## Proteome of Arabidopsis thaliana Col-0 rosette leaves (whole native extract) [1-295 of 3245]

Rosettes of 21-day-old Arabidopsis thaliana plants of the Col-0 accession were harvested at dawn, and pools of ten rosettes were ground and lysed in a mild non-ionic detergent buffer (NP-40) with protease and phosphatase inhibitors. Debris was removed at low speed, and the remaining extract was digested and analysed by label-free mass spectrometry. Col-0 served as one parent in a study of hybrid vigour in crosses with the C24 accession.

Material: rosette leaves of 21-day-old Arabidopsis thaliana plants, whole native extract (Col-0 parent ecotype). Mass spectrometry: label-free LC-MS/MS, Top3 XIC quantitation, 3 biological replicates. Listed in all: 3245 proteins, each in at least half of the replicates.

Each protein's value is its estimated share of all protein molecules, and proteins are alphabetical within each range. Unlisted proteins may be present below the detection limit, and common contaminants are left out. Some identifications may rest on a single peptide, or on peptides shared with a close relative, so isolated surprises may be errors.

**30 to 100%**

| gene | protein name |
| --- | --- |
| rbcL | Ribulose bisphosphate carboxylase large chain |

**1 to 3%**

| gene | protein name |
| --- | --- |
| atpA | ATP synthase subunit alpha, chloroplastic |
| atpB | ATP synthase subunit beta, chloroplastic |
| RBCS-1A | Ribulose bisphosphate carboxylase small subunit 1A, chloroplastic |
| RBCS-2B | Ribulose bisphosphate carboxylase small subunit 2B, chloroplastic |
| RCA | Ribulose bisphosphate carboxylase/oxygenase activase, chloroplastic |
| TKL-1 | Transketolase-1, chloroplastic |

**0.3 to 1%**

| gene name | protein name |
| --- | --- |
| A1 | Elongation factor 1-alpha 1 |
| At1g32060 | Phosphoribulokinase, chloroplastic |
| ATPC1 | ATP synthase gamma chain 1, chloroplastic |
| ATPD | ATP synthase subunit delta, chloroplastic |
| atpF | ATP synthase subunit b, chloroplastic |
| BCA1 | Beta carbonic anhydrase 1, chloroplastic |
| BCA2 | Beta carbonic anhydrase 2, chloroplastic |
| CPN60A1 | Chaperonin 60 subunit alpha 1, chloroplastic |
| CSP41B | Chloroplast stem-loop binding protein of 41 kDa b, chloroplastic |
| FBA1 | Fructose-bisphosphate aldolase 1, chloroplastic |
| FBA2 | Fructose-bisphosphate aldolase 2, chloroplastic |
| GAPB | Glyceraldehyde-3-phosphate dehydrogenase GAPB, chloroplastic |
| GLU1 | Ferredoxin-dependent glutamate synthase 1, chloroplastic/mitochondrial |
| LHCA3 | Photosystem I chlorophyll a/b-binding protein 3-1, chloroplastic |
| LHCB2.2 | Chlorophyll a-b binding protein 2.2, chloroplastic |
| LHCB4.1 | Chlorophyll a-b binding protein CP29.1, chloroplastic |
| LHCB5 | Chlorophyll a-b binding protein CP26, chloroplastic |
| LOS1 | Elongation factor 2 |
| petA | Cytochrome f |
| PGK1 | Phosphoglycerate kinase 1, chloroplastic |
| psaC | Photosystem I iron-sulfur center |
| PSAF | Photosystem I reaction center subunit III, chloroplastic |
| PSAN | Photosystem I reaction center subunit N, chloroplastic |
| psbB | Photosystem II CP47 reaction center protein |
| psbC | Photosystem II CP43 reaction center protein |
| psbH | Photosystem II reaction center protein H |
| PSBO1 | Oxygen-evolving enhancer protein 1-1, chloroplastic |
| PSBP1 | Oxygen-evolving enhancer protein 2-1, chloroplastic |
| PSBQ1 | Oxygen-evolving enhancer protein 3-1, chloroplastic |
| PSBQ2 | Oxygen-evolving enhancer protein 3-2, chloroplastic |
| RPL12A | Large ribosomal subunit protein bL12cz |
| SHM1 | Serine hydroxymethyltransferase 1, mitochondrial |
| TGG1 | Myrosinase 1 |

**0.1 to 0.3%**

| gene | protein name |
| --- | --- |
| AAC1 | ADP,ATP carrier protein 1, mitochondrial |
| AGT1 | Serine--glyoxylate aminotransferase |
| APX1 | L-ascorbate peroxidase 1, cytosolic |
| At1g03680 | Thioredoxin M1, chloroplastic |
| At2g37660 | Uncharacterized protein At2g37660, chloroplastic |
| At3g55800 | Sedoheptulose-1,7-bisphosphatase, chloroplastic |
| At3g58610 | Ketol-acid reductoisomerase, chloroplastic |
| At5g08680 | ATP synthase subunit beta-3, mitochondrial |
| CAS | Calcium sensing receptor, chloroplastic |
| CAT2 | Catalase-2 |
| CFBP1 | Fructose-1,6-bisphosphatase 1, chloroplastic |
| CP29B | RNA-binding protein CP29B, chloroplastic |
| CPEFG | Elongation factor G, chloroplastic |
| CPN20 | 20 kDa chaperonin, chloroplastic |
| CSP41A | Chloroplast stem-loop binding protein of 41 kDa a, chloroplastic |
| CTIMC | Triosephosphate isomerase, cytosolic |
| CURT1A | Protein CURVATURE THYLAKOID 1A, chloroplastic |
| CYP20-3 | Peptidyl-prolyl cis-trans isomerase CYP20-3, chloroplastic |
| DRT112 | Plastocyanin major isoform, chloroplastic |
| ENO2 | Bifunctional enolase 2/transcriptional activator |
| ESM1 | GDSL esterase/lipase ESM1 |
| FBA8 | Fructose-bisphosphate aldolase 8, cytosolic |
| GDCST | Aminomethyltransferase, mitochondrial |
| GGAT1 | Glutamate--glyoxylate aminotransferase 1 |
| GLDP1 | Glycine dehydrogenase (decarboxylating) 1, mitochondrial |
| GLN2 | Glutamine synthetase, chloroplastic/mitochondrial |
| GLO1 | Glycolate oxidase 1 |
| GLP1 | Germin-like protein subfamily 3 member 1 |
| GSTF9 | Glutathione S-transferase F9 |
| HEMC | Porphobilinogen deaminase, chloroplastic |
| HPR | Glycerate dehydrogenase HPR, peroxisomal |
| LFNR1 | Ferredoxin--NADP reductase, leaf isozyme 1, chloroplastic |
| LFNR2 | Ferredoxin--NADP reductase, leaf isozyme 2, chloroplastic |
| LHCA1 | Chlorophyll a-b binding protein 6, chloroplastic |
| LHCA2 | Photosystem I chlorophyll a/b-binding protein 2, chloroplastic |
| LHCA4 | Chlorophyll a-b binding protein 4, chloroplastic |
| LHCB3 | Chlorophyll a-b binding protein 3, chloroplastic |
| LHCB4.2 | Chlorophyll a-b binding protein CP29.2, chloroplastic |
| LOX2 | Lipoxygenase 2, chloroplastic |
| LTP1 | Non-specific lipid-transfer protein 1 |
| LTP6 | Non-specific lipid-transfer protein 6 |
| MS1 | 5-methyltetrahydropteroyltriglutamate--homocysteine methyltransferase 1 |
| petC | Cytochrome b6-f complex iron-sulfur subunit, chloroplastic |
| petD | Cytochrome b6-f complex subunit 4 |
| PMDH2 | Malate dehydrogenase 2, peroxisomal |
| PPA6 | Soluble inorganic pyrophosphatase 6, chloroplastic |
| PRXQ | Peroxiredoxin Q, chloroplastic |
| psaA | Photosystem I P700 chlorophyll a apoprotein A1 |
| psaB | Photosystem I P700 chlorophyll a apoprotein A2 |
| PSAG | Photosystem I reaction center subunit V, chloroplastic |
| PSAL | Photosystem I reaction center subunit XI, chloroplastic |
| psbA | Photosystem II protein D1 |
| psbD | Photosystem II D2 protein |
| psbE | Cytochrome b559 subunit alpha |
| PSBO2 | Oxygen-evolving enhancer protein 1-2, chloroplastic |
| PSBR | Photosystem II 10 kDa polypeptide, chloroplastic |
| PSBS | Photosystem II 22 kDa protein, chloroplastic |
| PSBT | Photosystem II 5 kDa protein, chloroplastic |
| PTAC16 | Protein PLASTID TRANSCRIPTIONALLY ACTIVE 16, chloroplastic |
| RBCS-1B | Ribulose bisphosphate carboxylase small subunit 1B, chloroplastic |
| RPL23A | Large ribosomal subunit protein uL14x/uL14z/uL14y |
| RPL23AA | Large ribosomal subunit protein uL23z |
| RPL5 | Large ribosomal subunit protein uL5c |
| RPS1 | Small ribosomal subunit protein bS1c |
| RPS18A | Small ribosomal subunit protein uS13z/uS13y/uS13x |
| rps5 | Small ribosomal subunit protein uS5c |
| RPS8A | Small ribosomal subunit protein eS8z |
| SEC31B | Protein transport protein SEC31 homolog B |
| TGG2 | Myrosinase 2 |
| THI1 | Thiamine thiazole synthase, chloroplastic |
| TIM | Triosephosphate isomerase, chloroplastic |
| TL29 | Thylakoid lumenal 29 kDa protein, chloroplastic |
| TUFA | Elongation factor Tu, chloroplastic |
| VHA-A | V-type proton ATPase catalytic subunit A |

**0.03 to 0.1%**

| gene name | description |
| --- | --- |
| ACBP6 | Acyl-CoA-binding domain-containing protein 6 |
| ACR11 | ACT domain-containing protein ACR11 |
| ADG2 | Glucose-1-phosphate adenylyltransferase large subunit 1, chloroplastic |
| AKR2A | Ankyrin repeat domain-containing protein 2A |
| ALDH11A3 | NADP-dependent glyceraldehyde-3-phosphate dehydrogenase |
| AMY3 | Alpha-amylase 3, chloroplastic |
| ANN1 | Annexin D1 |
| AOR | NADPH-dependent alkenal/one oxidoreductase, chloroplastic |
| APS1 | Glucose-1-phosphate adenylyltransferase small subunit, chloroplastic |
| APX3 | L-ascorbate peroxidase 3 |
| APXT | L-ascorbate peroxidase T, chloroplastic |
| ARP1 | Large ribosomal subunit protein uL3z |
| ARP4 | Actin-related protein 4 |
| ASP1 | Aspartate aminotransferase, mitochondrial |
| ASP3 | Aspartate aminotransferase 3, chloroplastic |
| ASP5 | Aspartate aminotransferase, chloroplastic |
| At1g07660 | Histone H4 |
| At1g29670 | GDSL esterase/lipase At1g29670 |
| At1g53240 | Malate dehydrogenase 1, mitochondrial |
| At1g54780 | UPF0603 protein At1g54780, chloroplastic |
| At1g57720 | Probable elongation factor 1-gamma 2 |
| At2g20420 | Succinate--CoA ligase [ADP-forming] subunit beta, mitochondrial |
| At2g21870 | Probable ATP synthase 24 kDa subunit, mitochondrial |
| At3g15360 | Thioredoxin M4, chloroplastic |
| At3g47520 | Malate dehydrogenase, chloroplastic |
| At3g53970 | Probable proteasome inhibitor |
| At4g02530 | Thylakoid lumenal 16.5 kDa protein, chloroplastic |
| At5g02240 | Uncharacterized protein At5g02240 |
| At5g19510 | Elongation factor 1-beta 2 |
| At5g58330 | Malate dehydrogenase [NADP], chloroplastic |
| atpE | ATP synthase epsilon chain, chloroplastic |
| BRN1 | RNA-binding protein BRN1 |
| CAC2 | Biotin carboxylase, chloroplastic |
| CAC3 | Acetyl-coenzyme A carboxylase carboxyl transferase subunit alpha, chloroplastic |
| CARB | Carbamoyl phosphate synthase arginine-specific large chain, chloroplastic |
| CAT3 | Catalase-3 |
| CBBY | CBBY-like protein |
| CHLH | Magnesium-chelatase subunit ChlH, chloroplastic |
| CHLI1 | Magnesium-chelatase subunit ChlI-1, chloroplastic |
| CHLM | Magnesium protoporphyrin IX methyltransferase, chloroplastic |
| CHLP | Geranylgeranyl diphosphate reductase, chloroplastic |
| CICDH | Cytosolic isocitrate dehydrogenase [NADP] |
| CLPC1 | Chaperone protein ClpC1, chloroplastic |
| CML13 | Probable calcium-binding protein CML13 |
| CP12-1 | Calvin cycle protein CP12-1, chloroplastic |
| CP12-2 | Calvin cycle protein CP12-2, chloroplastic |
| CP29A | 29 kDa ribonucleoprotein, chloroplastic |
| CP31A | 31 kDa ribonucleoprotein, chloroplastic |
| CPN60B1 | Chaperonin 60 subunit beta 1, chloroplastic |
| CPX1 | Coproporphyrinogen-III oxidase 1, chloroplastic |
| CYFBP | Fructose-1,6-bisphosphatase, cytosolic |
| CYP19-1 | Peptidyl-prolyl cis-trans isomerase CYP19-1 |
| CYP28 | Peptidyl-prolyl cis-trans isomerase CYP28, chloroplastic |
| CYP38 | Peptidyl-prolyl cis-trans isomerase CYP38, chloroplastic |
| CYP74A | Allene oxide synthase, chloroplastic |
| CYSC1 | Bifunctional L-3-cyanoalanine synthase/cysteine synthase C1, mitochondrial |
| DEGP5 | Protease Do-like 5, chloroplastic |
| DHAR1 | Glutathione S-transferase DHAR1, mitochondrial |
| DHAR3 | Glutathione S-transferase DHAR3, chloroplastic |
| DTC | Mitochondrial dicarboxylate/tricarboxylate transporter DTC |
| DXR | 1-deoxy-D-xylulose 5-phosphate reductoisomerase, chloroplastic |
| ENODL2 | Early nodulin-like protein 2 |
| ERD14 | Dehydrin ERD14 |
| FBA5 | Fructose-bisphosphate aldolase 5, cytosolic |
| FBA6 | Fructose-bisphosphate aldolase 6, cytosolic |
| FDC2 | Ferredoxin C 2, chloroplastic |
| FSD1 | Superoxide dismutase [Fe] 1, chloroplastic |
| FTSH2 | ATP-dependent zinc metalloprotease FTSH 2, chloroplastic |
| GAD2 | Glutamate decarboxylase 2 |
| GAPA1 | Glyceraldehyde-3-phosphate dehydrogenase GAPA1, chloroplastic |
| GAPC2 | Glyceraldehyde-3-phosphate dehydrogenase GAPC2, cytosolic |
| GDH3 | Glycine cleavage system H protein 3, mitochondrial |
| GLDP2 | Glycine dehydrogenase (decarboxylating) 2, mitochondrial |
| GLO2 | Glycolate oxidase 2 |
| GLX1 | Lactoylglutathione lyase GLX1 |
| GLYK | D-glycerate 3-kinase, chloroplastic |
| GPX1 | Phospholipid hydroperoxide glutathione peroxidase 1, chloroplastic |
| GRF1 | 14-3-3-like protein GF14 chi |
| GRXC2 | Glutaredoxin-C2 |
| GSA2 | Glutamate-1-semialdehyde 2,1-aminomutase 2, chloroplastic |
| GSH1 | Glutamate--cysteine ligase, chloroplastic |
| GSTF8 | Glutathione S-transferase F8, chloroplastic |
| GSTU19 | Glutathione S-transferase U19 |
| GSTU20 | Glutathione S-transferase U20 |
| HEME2 | Uroporphyrinogen decarboxylase 2, chloroplastic |
| HSP70-1 | Heat shock 70 kDa protein 1 |
| HSP70-3 | Heat shock 70 kDa protein 3 |
| HSP70-6 | Heat shock 70 kDa protein 6, chloroplastic |
| HSP70-7 | Heat shock 70 kDa protein 7, chloroplastic |
| HSP90-5 | Heat shock protein 90-5, chloroplastic |
| HSP90-7 | Endoplasmin homolog |
| KIN2 | Stress-induced protein KIN2 |
| LPD1 | Dihydrolipoyl dehydrogenase 1, mitochondrial |
| MDAR1 | Monodehydroascorbate reductase 1, peroxisomal |
| MDAR5 | Monodehydroascorbate reductase, chloroplastic/mitochondrial |
| MDH1 | Malate dehydrogenase 1, cytoplasmic |
| MET1 | Protein MET1, chloroplastic |
| METK3 | S-adenosylmethionine synthase 3 |
| METK4 | S-adenosylmethionine synthase 4 |
| MPPbeta | Probable mitochondrial-processing peptidase subunit beta, mitochondrial |
| MTHFR1 | Methylenetetrahydrofolate reductase (NADH) 1 |
| NDK1 | Nucleoside diphosphate kinase 1 |
| NIR1 | Ferredoxin--nitrite reductase, chloroplastic |
| NIT1 | Nitrilase 1 |
| OASA1 | Cysteine synthase 1 |
| OASB | Cysteine synthase, chloroplastic/chromoplastic |
| PAP26 | Bifunctional purple acid phosphatase 26 |
| PAP6 | Plastid-lipid-associated protein 6, chloroplastic |
| PATL1 | Patellin-1 |
| PCAP1 | Plasma membrane-associated cation-binding protein 1 |
| PDIL2-1 | Protein disulfide-isomerase like 2-1 |
| PGK3 | Phosphoglycerate kinase 3, cytosolic |
| PGLP1B | Phosphoglycolate phosphatase 1B, chloroplastic |
| PGM1 | 2,3-bisphosphoglycerate-independent phosphoglycerate mutase 1 |
| PHS2 | Alpha-glucan phosphorylase 2, cytosolic |
| PORB | Protochlorophyllide reductase B, chloroplastic |
| PORC | Protochlorophyllide reductase C, chloroplastic |
| PPC2 | Phosphoenolpyruvate carboxylase 2 |
| PPOX1 | Protoporphyrinogen oxidase 1, chloroplastic |
| PREP1 | Presequence protease 1, chloroplastic/mitochondrial |
| PRXIIE | Peroxiredoxin-2E, chloroplastic |
| PSAE1 | Photosystem I reaction center subunit IV A, chloroplastic |
| PSB27-1 | Photosystem II repair protein PSB27-H1, chloroplastic |
| PSRP2 | Small ribosomal subunit protein cS22 |
| PURA | Adenylosuccinate synthetase, chloroplastic |
| RAN1 | GTP-binding nuclear protein Ran-1 |
| RBG7 | Glycine-rich RNA-binding protein 7 |
| RBG8 | Glycine-rich RNA-binding protein 8 |
| REC2 | Protein REDUCED CHLOROPLAST COVERAGE 2 |
| RGGC | RGG repeats nuclear RNA binding protein C |
| RH3 | DEAD-box ATP-dependent RNA helicase 3, chloroplastic |
| RIDA | Reactive Intermediate Deaminase A, chloroplastic |
| RPI3 | Probable ribose-5-phosphate isomerase 3, chloroplastic |
| RPL1 | Large ribosomal subunit protein uL1c |
| RPL10 | Large ribosomal subunit protein uL10c |
| RPL11 | Large ribosomal subunit protein uL11c |
| RPL13 | Large ribosomal subunit protein uL13c |
| RPL13B | Large ribosomal subunit protein eL13z |
| RPL14B | Large ribosomal subunit protein eL14y |
| RPL15 | Large ribosomal subunit protein uL15c |
| RPL15A | Large ribosomal subunit protein eL15z |
| rpl16 | Large ribosomal subunit protein uL16c |
| RPL18C | Large ribosomal subunit protein eL18x |
| rpl2-A | Large ribosomal subunit protein uL2cz/uL2cy |
| RPL24 | Large ribosomal subunit protein uL24c |
| RPL27 | Large ribosomal subunit protein bL27c |
| RPL28A | Large ribosomal subunit protein eL28z |
| RPL31 | Large ribosomal subunit protein bL31c |
| RPL32A | Large ribosomal subunit protein eL32z |
| RPL3A | Large ribosomal subunit protein uL3c |
| RPL4 | Large ribosomal subunit protein uL4c |
| RPL4D | Large ribosomal subunit protein uL4y |
| RPL6 | Large ribosomal subunit protein uL6c |
| RPL7B | Large ribosomal subunit protein uL30y |
| RPL9 | Large ribosomal subunit protein bL9c |
| RPS13 | Small ribosomal subunit protein uS13c |
| RPS20 | Small ribosomal subunit protein bS20c |
| RPS2C | Small ribosomal subunit protein uS5x |
| rps3 | Small ribosomal subunit protein uS3c |
| rps4 | Small ribosomal subunit protein uS4c |
| RPS6A | Small ribosomal subunit protein eS6z |
| rps7-A | Small ribosomal subunit protein uS7cz/uS7cy |
| rps8 | Small ribosomal subunit protein uS8c |
| RPS9B | Small ribosomal subunit protein uS4z |
| RPSaA | Small ribosomal subunit protein uS2z |
| RRF | Ribosome-recycling factor, chloroplastic |
| SAHH1 | Adenosylhomocysteinase 1 |
| SHM4 | Serine hydroxymethyltransferase 4 |
| SIR | Assimilatory sulfite reductase (ferredoxin), chloroplastic |
| SSU1 | 3-isopropylmalate dehydratase small subunit 1 |
| STR4 | Rhodanese-like domain-containing protein 4, chloroplastic |
| TCTP1 | Translationally-controlled tumor protein 1 |
| THF1 | Protein THYLAKOID FORMATION 1, chloroplastic |
| TIC110 | Protein TIC110, chloroplastic |
| TIC62 | Protein TIC 62, chloroplastic |
| TIG | Trigger factor-like protein TIG, Chloroplastic |
| TRX3 | Thioredoxin H3 |
| TRXM2 | Thioredoxin M2, chloroplastic |
| UGP2 | UTP--glucose-1-phosphate uridylyltransferase 2 |
| VHA-E1 | V-type proton ATPase subunit E1 |
| YchF1 | Obg-like ATPase 1 |

Ribulose bisphosphate carboxylase, mostly the plastid-encoded large chain, dominates the leaf extract. Close behind are chloroplast ATP synthase, Rubisco activase, Calvin-cycle enzymes and photosystem subunits. Myrosinase TGG1 and photorespiratory enzymes such as mitochondrial serine hydroxymethyltransferase and aminomethyltransferase are also among the abundant proteins, as expected in a glucosinolate-producing, photosynthetically active leaf.